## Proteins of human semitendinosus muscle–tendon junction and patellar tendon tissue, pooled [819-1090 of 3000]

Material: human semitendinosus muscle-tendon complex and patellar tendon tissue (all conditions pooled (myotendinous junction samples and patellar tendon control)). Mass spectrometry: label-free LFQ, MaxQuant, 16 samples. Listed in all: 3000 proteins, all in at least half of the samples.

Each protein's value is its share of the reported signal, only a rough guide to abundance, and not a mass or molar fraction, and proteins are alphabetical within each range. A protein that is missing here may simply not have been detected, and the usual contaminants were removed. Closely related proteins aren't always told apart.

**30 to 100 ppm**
  A0A1W2PNV4 (Actin-related protein 2/3 complex subunit 1A)
  AAMDC
  ABCA8
  ABHD14B
  ACO1
  ACOT9
  ACSL3
  ACTR3
  ADD1
  ADD3
  ADIRF
  ADPRHL1
  AGK
  AHCY
  AHNAK2
  AKR1A1
  ALDH1L2
  ALDH9A1
  ANG
  ANK1
  ANK2
  ANO6
  ANPEP
  ANXA3
  APMAP
  APOC1
  APOC3
  APOE
  AQP1
  ARHGDIB
  ARL6IP5
  ARL8B
  ARPC3
  ART3
  ATAD3A
  ATP1B3
  ATP5ME
  BAG3
  BCAP29
  BCL2L13
  C1QB
  C1QC
  CAB39
  CAMK2G
  CAND1
  CAPG
  CAPN1
  CAPN2
  CAPN3
  CAPNS1
  CCT4
  CCT7
  CD151
  CDC37
  CKAP5
  CLIC4
  CLIP1
  CNDP2
  CNN1
  COL18A1
  COL5A2
  COMT
  COPB1
  COPB2
  COQ7
  CORO1C
  CORO6
  COX7C
  CTSB
  DARS1
  DBN1
  DCXR
  DDAH1
  DDX39B
  DIABLO
  DNAJA2
  DNAJB11
  DNAJB4
  DSTN
  DUSP3
  DYNLL2
  ECI2
  EIF2S3/EIF2S3B
  ELOC
  EMC1
  ERLIN2
  ERP44
  FARSB
  FBLN2
  FHL3
  FIS1
  FLOT2
  GDI1
  GJA1
  GLG1
  GLIPR2
  GNB1
  GPT
  GSTK1
  GSTT1
  H1-10
  H2AC21
  H2BC12/H2BC12L
  H6PD
  HEBP2
  HINT2
  HRAS
  HSD17B10
  HSD17B11
  HSD17B12
  HSP90AB2P
  HSPA4
  IGHG4
  IPO5
  ITIH4
  IVD
  JPH1
  KGD4
  KPNB1
  LACTB
  LAP3
  LASP1
  LMAN2
  LMOD3
  LONP1
  LPP
  LRG1
  LRRC59
  LTA4H
  MAP1B
  MAPK1
  MAPRE2
  MATR3
  MCU
  MIA2
  MLEC
  MLIP
  MMP3
  MPI
  MRC1
  MTDH
  MTHFD1
  MTX1
  MTX2
  MUSTN1
  MVP
  MYH6
  MYL12A/MYL12B
  MYPN
  NAP1L4
  NAPA
  NAXD
  NCAM1
  NDUFA11
  NDUFA12
  NDUFA3
  NDUFB1
  NDUFB11
  NDUFB7
  NDUFV3
  NID2
  NOMO1/NOMO3
  NSFL1C
  NUCB1
  NUCB2
  PARP1
  PARVB
  PDHX
  PFKL
  PGD
  PHKA1
  PHKG1
  PITRM1
  PLTP
  PON1
  PPA2
  PPP1R3A
  PPP2R5E
  PRDX4
  PRG4
  PRKDC
  PRMT1
  PRPS1/PRPS1L1
  PSMA2
  PSMA6
  PSMB1
  PSMC1
  PSMC3
  PSMD1
  PSMD11
  PSMD2
  PSMD3
  PSMD6
  PSMD7
  PTGES2
  PTGFRN
  PTMA
  PTMS
  RAB1A
  RAB21
  RAB7A
  RACK1
  RAD23A
  RAD23B
  RALA
  RALB
  RBP4
  RNH1
  RPL14
  RPL18
  RPL18A
  RPL19
  RPL21
  RPL27
  RPL37A
  RPL3L
  RPL9
  RPS12
  RPS19
  RPS2
  RPS5
  RPS8
  RPS9
  RRAS2
  RTRAF
  SACM1L
  SAMHD1
  SAR1B
  SCARB2
  SCCPDH
  SEC22B
  SERPINA4
  SERPINB1
  SERPINB6
  SERPINF2
  SFXN1
  SFXN3
  SH3GLB1
  SLC16A3
  SND1
  SNTB1
  SNX2
  SNX3
  SPCS2
  SPTA1
  SQOR
  SRSF7
  SSR4
  ST13/ST13P4/ST13P5
  STBD1
  STOM
  TACC2
  TCERG1
  TCP1
  TFAM
  THBS2
  THY1
  TICAM2/TMED7
  TIMM44
  TMED2
  TMEM109
  TMEM143
  TOMM70
  TPPP3
  TST
  TXNDC5
  UBE2L3/UBE2L5
  UGGT1
  UNC45B
  USE1
  VPS29
  VPS35